**Mus musculus Ddb2 DNA damage-binding protein 2**

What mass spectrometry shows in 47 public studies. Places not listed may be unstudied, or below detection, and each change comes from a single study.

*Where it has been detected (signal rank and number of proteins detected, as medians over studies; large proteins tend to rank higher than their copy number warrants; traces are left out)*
• spermatocytes [no. 890 of 7000 (1 study)]
• naive CD4+ T cells [no. 1700 of 4200 (2 studies, 1400 to 2000)]
• spermatogonia [no. 2200 of 5900 (2 studies, 2100 to 2200)]
• naive CD8+ T cells [no. 2300 of 4700 (2 studies, 1800 to 2800)]
• Th2 cells [no. 3300 of 7200 (2 studies, 2800 to 3800)]
• activated CD4+ T cells [no. 2800 of 4800 (1 study)]
• cytotoxic T cells [no. 3400 of 6800 (2 studies, 3200 to 3600)]
• mini-oocytes [no. 3200 of 6000 (1 study)]
• CD4+ T cells [no. 3700 of 7100 (6 studies, 2900 to 4700)]
• round spermatids [no. 3700 of 7000 (1 study)]
• testis [no. 3900 of 7800 (4 studies, 3200 to 4000)]
• lymph node T cells [no. 3700 of 7000 (1 study)]
• T cells [no. 3700 of 6800 (2 studies, 3600 to 3700)]
• CD8+ T cells [no. 3900 of 6800 (8 studies, middle half 3500 to 4200)]
• hepatoma cells [no. 4600 of 8600 (1 study)]
• B cells [no. 4300 of 7500 (1 study)]
• pluripotent stem cells [no. 4200 of 7000 (1 study)]
• activated B cells [no. 5000 of 7800 (2 studies, 4800 to 5100)]
• colon [no. 5700 of 8800 (1 study)]

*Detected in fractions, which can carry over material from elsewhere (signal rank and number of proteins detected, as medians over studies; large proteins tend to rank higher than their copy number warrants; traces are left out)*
• leptotene/zygotene spermatocytes, chromatin [no. 190 of 1700 (1 study)]

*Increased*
• Ant2 knockout vs wild type, in CD8 T cells from spleen of mice: quantified only in Ant2 knockout (n=5)
• 48 h of epiblast-like cell induction vs untreated, in mouse embryonic stem cells (E14TG2a) differentiated towards epiblast-like cells: 1.7× (n=4)
• 72 h of epiblast-like cell induction vs untreated, in mouse embryonic stem cells (E14TG2a) differentiated towards epiblast-like cells: 2.4× (n=4)
• 450 mOsm/l medium vs 350 mOsm/l control, both at 37 °C, in quiescent primary lung fibroblasts from mice, grown to confluence in culture: 1.4× (n=2)
• 32 °C vs 37 °C, both in 350 mOsm/l medium, in quiescent primary lung fibroblasts from mice, grown to confluence in culture: 1.5× (n=2)
• APP NL-G-F knock-in vs wild type, 12 months old, in CD11b-positive microglia isolated from cerebrum of mice: 2.7× (n=3)
• cerulein-induced acute pancreatitis vs sham, in pancreas of mice: 2.1× (n=6)
• round spermatids vs late diplotene spermatocytes, in sorted male germ cells from mouse testis: 1.9× (n=3)

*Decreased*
• activated vs naive, in primary B cells from mouse lymph nodes: 3.6× (n=3)
• anti-CD40 (40 h) vs naive, in B cells purified from lymph nodes of adult C57BL/6 mice: 1.6× (n=3)
• Compound 27 Elovl1 inhibitor (5 days) vs vehicle, in cytoplasmic fraction of bone marrow cells from INR leukemic mice co-cultured with bone marrow endothelial cells: 1.9× (n=3)
• CD3/CD28 activation for 24 h vs non-stimulated, empty vector, in primary CD4+ T cells from mice transduced with an empty vector: 2× (n=4)
• CD3/CD28 activation for 48 h vs non-stimulated, empty vector, in primary CD4+ T cells from mice transduced with an empty vector: 2.6× (n=4)
• late 1-cell embryo vs MII oocyte, in mouse oocytes and preimplantation embryos: 1.8× (n=3)
• late 2-cell embryo vs late 1-cell embryo, in mouse oocytes and preimplantation embryos: 3.4× (n=3)
• early pachytene vs zygotene spermatocytes, in sorted male germ cells from mouse testis: 2.3× (n=3)
• early diplotene vs late pachytene spermatocytes, in sorted male germ cells from mouse testis: 1.6× (n=3)
• hypoxia vs normoxia, wild type, in murine T cells: 1.6× (n=4)
• Stra8-Cre Rnu11 (U11 snRNA) knockout vs control, in testes of postnatal day 14 mice: 1.6× (n=3)

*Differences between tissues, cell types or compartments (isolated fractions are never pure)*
• exosomes vs parental cell lysate, in Mus musculus T-cell blasts: 5.7× higher (n=3)

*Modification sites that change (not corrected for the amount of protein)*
• S12 phosphorylation (Q99J79): chronic insulin vs untreated, both insulin-stimulated, in mouse 3T3-L1 adipocytes differentiated in culture: 2.7× lower (n=4)
• S12 phosphorylation (Q99J79): TNF vs untreated, both insulin-stimulated, in mouse 3T3-L1 adipocytes differentiated in culture: 1.6× lower (n=4)